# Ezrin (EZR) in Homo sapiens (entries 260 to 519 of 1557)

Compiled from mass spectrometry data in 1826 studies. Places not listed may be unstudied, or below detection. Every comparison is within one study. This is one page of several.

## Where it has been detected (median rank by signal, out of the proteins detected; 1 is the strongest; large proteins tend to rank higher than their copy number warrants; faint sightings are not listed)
* lymphoma cell lines | #240 of 9100 (1 study)
* A549 cells (Homo sapiens with Severe acute respiratory syndrome coronavirus 2) | #160 of 4100 (4 studies, 60 to 270)
* MCF7 and T47D cells | #220 of 7400 (1 study)
* H1944 cells | #130 of 2700 (1 study)
* Panc 10.05 cells | #180 of 5500 (1 study)
* A549-hACE2 cells | #200 of 6700 (1 study)
* lung alveoli | #100 of 1700 (1 study)
* stratum corneum | #150 of 3500 (1 study)
* ileal surface epithelium | #82 of 1100 (1 study)
* cholangiocytes | #220 of 7500 (1 study)
* adrenal medulla | #120 of 2400 (1 study)
* H1299 cells | #220 of 7300 (3 studies, 17 to 350)
* gastric tumor tissue immune cells | #100 of 1600 (1 study)
* NIH:OVCAR-3 cells | #180 of 4900 (1 study)
* RCC4 cells | #200 of 6300 (1 study)
* DAOY cells | #200 of 5900 (2 studies, 180 to 210)
* dorsal subventricular zone | #71 of 770 (1 study)
* intermediate monocytes | #160 of 4100 (1 study)
* decidua | #110 of 1900 (1 study)
* U2OS cells | #180 of 4700 (19 studies, middle half 130 to 280)
* PANC-1 cells | #120 of 2200 (9 studies, middle half 100 to 140)
* HaCaT cells | #130 of 2500 (9 studies, middle half 100 to 150)
* embryonic stem cells | #220 of 7100 (6 studies, 98 to 310)
* NCI-H1975 cells | #200 of 5500 (2 studies, 130 to 260)
* MDA-MB-231 cells | #170 of 4100 (40 studies, middle half 120 to 250)
* pluripotent stem cell-derived neurons | #170 of 4100 (1 study)
* tumor interstitial fluid | #99 of 1400 (2 studies, 82 to 120)
* BJ fibroblasts | #130 of 2500 (1 study)
* AC16 cells (Homo sapiens with Severe acute respiratory syndrome coronavirus 2) | #180 of 4400 (1 study)
* naive T cells | #200 of 5400 (1 study)
* Hs68 cells | #91 of 1200 (1 study)
* pancreatic islets | #180 of 4700 (3 studies, 110 to 410)
* spleen | #150 of 3200 (1 study)
* iPSC-derived astrocytes | #220 of 6800 (3 studies, 160 to 1500)
* myoblasts (Homo sapiens with Zika virus) | #160 of 3300 (1 study)
* iPSC-derived myoblasts | #210 of 5700 (1 study)
* NB1 cells | #250 of 8300 (2 studies, 190 to 310)
* bronchoalveolar lavage fluid | #120 of 1800 (5 studies, 64 to 170)
* cervix | #59 of 460 (1 study)
* glioblastoma stem cells | #150 of 2900 (2 studies, 56 to 240)
* T cells | #170 of 3700 (7 studies, 100 to 250)
* bronchoalveolar lavage fluid (Homo sapiens with Severe acute respiratory syndrome coronavirus 2) | #75 of 720 (1 study)
* CD8+ T cells | #140 of 2400 (4 studies, 76 to 720)
* colon organoids | #160 of 3300 (3 studies, 82 to 210)
* hippocampal graft (Homo sapiens with Mus musculus) | #240 of 7600 (1 study)
* UT-7 cells | #220 of 5900 (1 study)
* H4 neuroglioma cells | #170 of 3500 (1 study)
* metastatic tumor | #130 of 2100 (1 study)
* HUVEC-CS cells | #220 of 5900 (1 study)
* intestine | #140 of 2400 (2 studies, 64 to 220)
* SUIT-2.028 cells | #120 of 1700 (1 study)
* MAST109 cells | #270 of 8700 (1 study)
* PANC-1 and stellate cell co-culture | #140 of 2200 (1 study)
* granulosa cells | #180 of 4000 (4 studies, 110 to 250)
* HMy2.C1R cells | #260 of 7700 (1 study)
* mammary xenograft tumor (Homo sapiens with Mus musculus) | #260 of 8100 (1 study)
* HD-MB03 cells | #190 of 4300 (2 studies, 170 to 220)
* epidermis of skin equivalent | #180 of 3700 (1 study)
* naive pluripotent stem cells | #200 of 4300 (1 study)
* pericytes | #240 of 6500 (1 study)
* PNT1A cells | #220 of 5300 (1 study)
* CD34+ hematopoietic stem/progenitor cells | #250 of 7000 (1 study)
* HAP1 cells | #250 of 7000 (12 studies, middle half 210 to 320)
* MKL-1 cells (Homo sapiens with Merkel cell polyomavirus) | #190 of 3900 (1 study)
* MM6 cells | #230 of 5900 (1 study)
* astrocytes (Homo sapiens with Human immunodeficiency virus 1 with Severe acute respiratory syndrome coronavirus 2) | #230 of 5600 (1 study)
* cervical squamous cell carcinoma cells | #240 of 6300 (1 study)
* OKF6/TERT1 cells | #200 of 4100 (1 study)
* iPSC-derived cardiomyocytes | #210 of 4600 (8 studies, middle half 120 to 540)
* SK-MEL-147 cells | #270 of 8000 (1 study)
* tonsil | #180 of 3600 (2 studies, 130 to 240)
* H1975 cells | #170 of 3000 (1 study)
* jejunal enterocytes | #240 of 6200 (1 study)
* ERα-CALUX cells | #210 of 4700 (1 study)
* urothelial tumoroids | #190 of 3800 (1 study)
* cortical organoids | #220 of 4800 (5 studies, 130 to 520)
* dorsolateral prefrontal cortex | #170 of 2800 (1 study)
* VCaP cells | #250 of 6300 (2 studies, 110 to 380)
* THP-1 cells | #210 of 4400 (20 studies, middle half 150 to 320)
* prostate | #160 of 2500 (5 studies, 140 to 280)
* HFFF-TERT fibroblasts (Homo sapiens with Vaccinia virus) | #260 of 6900 (2 studies, 230 to 300)
* GAMG cells | #260 of 7000 (2 studies, 210 to 320)
* HT-29 cells | #270 of 7100 (6 studies, 25 to 350)
* KCNR cells | #300 of 8700 (1 study)
* HCC827 cells | #210 of 4500 (2 studies, 35 to 390)
* UM-UC-3 cells | #210 of 4100 (2 studies, 190 to 220)
* T2 cells | #220 of 4700 (1 study)
* LNCaP-abl cells | #140 of 1900 (1 study)
* HMC3 cells | #290 of 8200 (1 study)
* LS1034 cells | #280 of 7900 (1 study)
* meibomian gland carcinoma cells | #200 of 3800 (1 study)
* pancreatic tumor | #230 of 5100 (4 studies, 66 to 380)
* TT cells | #290 of 8100 (1 study)
* LS174T cells | #220 of 4700 (2 studies, 140 to 300)
* iPSC-derived cardioids | #220 of 4600 (1 study)
* IMR-90 cells | #280 of 7500 (1 study)
* KURAMOCHI cells | #230 of 5100 (1 study)
* HFFF-TERT fibroblasts | #270 of 6900 (2 studies, 230 to 320)
* CD8+ CAR-T cells | #260 of 6400 (1 study)
* left atrium | #240 of 5300 (1 study)
* distal colon | #130 of 1600 (1 study)
* IMR-32 cells | #190 of 3200 (1 study)
* thymus | #180 of 3100 (1 study)
* SW480 and SW620 cells | #200 of 3700 (1 study)
* epidermis | #140 of 1900 (5 studies, 35 to 290)
* skin organoid epidermis | #280 of 7100 (1 study)
* OV81.2 cells | #280 of 7200 (1 study)
* 3D bone model | #200 of 3300 (1 study)
* embryoid bodies | #290 of 7200 (1 study)
* NT2-D1 cells | #240 of 4800 (1 study)
* jejunal mucosa | #280 of 6400 (1 study)
* CD4+ T cells | #180 of 2700 (5 studies, 35 to 990)
* Mono-Mac-6 cells | #270 of 6000 (1 study)
* perirhinal cortex | #240 of 4900 (1 study)
* OSU-CLL cells | #100 of 840 (1 study)
* breast tumor | #200 of 3200 (9 studies, middle half 150 to 330)
* LNCaP AI cells | #290 of 6700 (1 study)
* BT12 cells | #170 of 2400 (1 study)
* olfactory bulb | #190 of 3000 (2 studies, 190 to 200)
* proximal tubular epithelial cells | #280 of 6400 (1 study)
* monocytes | #190 of 2900 (4 studies, 150 to 350)
* MM.1S cells | #260 of 5400 (7 studies, 220 to 470)
* medulloblastoma tumor | #320 of 8300 (1 study)
* umbilical cord blood | #170 of 2200 (1 study)
* bladder cancer cell lines | #250 of 4900 (1 study)
* KARPAS-45 cells | #210 of 3400 (1 study)
* BT-549 cells | #270 of 5900 (4 studies, 52 to 290)
* colorectal adenoma | #260 of 5200 (2 studies, 220 to 290)
* T-ALL cells | #250 of 4800 (2 studies, 210 to 280)
* lung | #190 of 2900 (10 studies, middle half 160 to 260)
* HEK293T cells (Homo sapiens with Severe acute respiratory syndrome coronavirus 2) | #260 of 5200 (1 study)
* glomerulus | #140 of 1600 (6 studies, 61 to 280)
* 293T cells (Homo sapiens with Severe acute respiratory syndrome coronavirus 2) | #310 of 7600 (1 study)
* C1R cells | #170 of 2200 (1 study)
* acute myeloid leukemia cells | #240 of 4300 (1 study)
* MCF7 cells | #230 of 4100 (36 studies, middle half 190 to 360)
* MDA-MB-231-LM2 cells | #270 of 5600 (1 study)
* differentiated neural progenitor cells | #280 of 5900 (1 study)
* dermal lymphatic endothelial cells | #250 of 4600 (1 study)
* testis | #230 of 3900 (2 studies, 74 to 380)
* proximal colon | #140 of 1600 (1 study)
* medulloblastoma | #320 of 7700 (2 studies, 300 to 340)
* SW1463 cells | #340 of 8600 (1 study)
* epithelial cells | #200 of 2900 (1 study)
* EOL-1 cells | #280 of 5900 (1 study)
* ovarian tumor | #320 of 7300 (3 studies, 300 to 420)
* MKN cells | #180 of 2200 (1 study)
* glomeruli | #100 of 790 (5 studies, 29 to 160)
* QH cells | #220 of 3500 (1 study)
* trophectoderm stem cells | #200 of 3000 (1 study)
* WI-38 cells | #190 of 2500 (1 study)
* LPS141 cells | #310 of 6600 (1 study)
* Huh1 cells | #290 of 5900 (2 studies, 180 to 400)
* H1792 cells | #200 of 2900 (1 study)
* iPSC-derived cardiomyocyte differentiation culture | #250 of 4400 (1 study)
* HT-1080 cells | #270 of 5000 (5 studies, 180 to 520)
* medulla oblongata | #210 of 2900 (1 study)
* LM3 cells | #280 of 5300 (1 study)
* tumor-associated macrophages | #260 of 4700 (2 studies, 56 to 470)
* BEAS-2B cells | #190 of 2500 (3 studies, 140 to 230)
* outer foreskin | #95 of 600 (1 study)
* Caki-2 cells | #180 of 2100 (2 studies, 150 to 210)
* SW1710 cells | #200 of 2500 (1 study)
* K029A cells | #320 of 6600 (1 study)
* inner foreskin | #94 of 580 (1 study)
* urothelial tumor cells | #240 of 3700 (1 study)
* WPMY-1 cells | #220 of 3100 (1 study)
* Flp-In 293 cells | #340 of 7700 (1 study)
* MDA-MB-435 cells | #180 of 2000 (1 study)
* SCC13 cells | #260 of 4400 (1 study)
* nasal secretions | #150 of 1400 (1 study)
* 786-O cells | #160 of 1600 (3 studies, 110 to 200)
* T-REx-293 cells | #330 of 7100 (2 studies, 250 to 420)
* lateral ganglionic eminence | #110 of 770 (1 study)
* 2102Ep cells | #220 of 3200 (1 study)
* RPMI-8226 cells | #280 of 4900 (3 studies, 150 to 580)
* SET-2 cells | #310 of 5900 (1 study)
* CA1 region of hippocampus | #290 of 5300 (1 study)
* pleura | #300 of 5500 (1 study)
* THP-1 cells (Homo sapiens with Semliki Forest virus) | #280 of 4900 (1 study)
* sperm | #260 of 4000 (7 studies, 58 to 2200)
* frontal lobe | #220 of 3000 (1 study)
* NB4 cells | #280 of 4900 (2 studies, 210 to 360)
* pancreatic tumor epithelium | #230 of 3200 (1 study)
* T24 cells | #270 of 4400 (4 studies, 120 to 1500)
* SUM159PT cells | #300 of 5600 (6 studies, 120 to 440)
* colon mucosa | #250 of 3700 (4 studies, 180 to 420)
* OCI cells | #220 of 2900 (1 study)
* A549-ACE2 cells | #310 of 5700 (3 studies, 110 to 400)
* seminal vesicle | #180 of 1800 (1 study)
* buccal epithelial cells | #87 of 440 (1 study)
* PC-3 cells | #290 of 4900 (10 studies, middle half 170 to 340)
* JHOC-5 cells | #350 of 6900 (2 studies, 320 to 370)
* kidney endothelial cells | #390 of 8500 (1 study)
* pluripotent stem cells | #320 of 5600 (1 study)
* colorectal tumor | #270 of 4000 (5 studies, 64 to 600)
* C-28/I2 cells | #260 of 3800 (1 study)
* RKO cells | #310 of 5200 (9 studies, middle half 180 to 480)
* NUGC-4 cells | #200 of 2300 (1 study)
* iPSC-derived macrophages | #290 of 4500 (4 studies, 260 to 1100)
* pericytes (Homo sapiens with Human immunodeficiency virus 1 with Severe acute respiratory syndrome coronavirus 2) | #350 of 6500 (1 study)
* A549-ACE2 cells (Homo sapiens with Severe acute respiratory syndrome coronavirus 2) | #330 of 5700 (3 studies, 89 to 400)
* SK-MEL-2 cells | #350 of 6600 (1 study)
* Expi293F cells | #250 of 3400 (1 study)
* SH-SY5Y cells | #370 of 7100 (16 studies, middle half 320 to 520)
* HEK293 cells | #310 of 5100 (51 studies, middle half 210 to 430)
* lung endothelial cells | #400 of 8500 (1 study)
* HMEC-1 cells | #250 of 3300 (1 study)
* IGROV1 cells | #320 of 5200 (1 study)
* Hs 578T cells | #330 of 5600 (2 studies, 66 to 600)
* bone marrow stromal cells | #240 of 2800 (2 studies, 120 to 350)
* brain endothelial cells | #410 of 8500 (1 study)
* nasal mucosa | #220 of 2400 (2 studies, 160 to 280)
* OPM-2 cells | #400 of 8100 (1 study)
* KBM-7 cells | #390 of 7500 (1 study)
* glioblastoma tumor | #250 of 3100 (1 study)
* oral squamous cell carcinoma | #300 of 4600 (1 study)
* endothelial cells | #300 of 4300 (1 study)
* skin dermal-epidermal junction | #140 of 920 (1 study)
* breast milk | #74 of 270 (2 studies, 41 to 110)
* BT-474 cells | #350 of 5800 (4 studies, 69 to 480)
* liver sinusoidal endothelial cells | #380 of 6800 (1 study)
* colon | #300 of 4300 (9 studies, middle half 220 to 360)
* triple-negative breast cancer cells | #220 of 2300 (1 study)
* OCI-AML2 cells | #330 of 5200 (2 studies, 300 to 360)
* A-498 cells | #330 of 5300 (2 studies, 260 to 400)
* iPSC-derived neural cells | #420 of 8300 (1 study)
* neural stem cell spheroids | #240 of 2600 (1 study)
* NT2 cells | #360 of 6100 (2 studies, 220 to 490)
* Huh-7 Lunet cells | #240 of 2700 (1 study)
* head and neck squamous cell carcinoma tumor | #440 of 9200 (1 study)
* neuroblastoma cells | #180 of 1600 (3 studies, 120 to 850)
* U937 cells | #340 of 5400 (6 studies, 89 to 610)
* fibroblasts | #360 of 5700 (6 studies, 110 to 790)
* gingival crevicular fluid (Homo sapiens with microbial community) | #230 of 2500 (1 study)
* HFF-1 cells (Homo sapiens with Monkeypox virus) | #260 of 3000 (1 study)
* saliva (microbial community with Homo sapiens) | #170 of 1200 (2 studies, 120 to 210)
* ACH-3P cells | #240 of 2600 (1 study)
* PLB-985 cells | #360 of 5900 (1 study)
* lymph node | #210 of 2000 (1 study)
* SIG-M5 cells | #360 of 5800 (1 study)
* Jurkat cells | #340 of 5000 (18 studies, middle half 280 to 480)
* neural stem cells | #440 of 8400 (2 studies, 230 to 650)
* HFF-1 cells (Homo sapiens with Human betaherpesvirus 5) | #340 of 5100 (1 study)
* double-positive cells | #370 of 5800 (1 study)
* sputum | #150 of 960 (5 studies, 57 to 380)
* ALL-SIL cells | #280 of 3300 (1 study)
* LM2 cells | #420 of 7400 (1 study)
* NCI-H838 cells | #270 of 3100 (1 study)
* olfactory mucosa | #280 of 3300 (1 study)
* alveoli | #180 of 1400 (1 study)
* MOLM-13 cells | #340 of 4800 (4 studies, 210 to 960)
* pericytes (Homo sapiens with Severe acute respiratory syndrome coronavirus 2) | #400 of 6500 (1 study)
* HCC38 cells | #150 of 960 (1 study)
* KG-1 cells | #380 of 6000 (1 study)
* iPSC-derived cardiac cells | #410 of 6800 (1 study)
* stem cell-derived islets | #340 of 4700 (1 study)
* entorhinal cortex | #340 of 4800 (1 study)
* induced neurons | #380 of 5900 (5 studies, 230 to 990)
* kidney organoids | #310 of 3800 (2 studies, 210 to 400)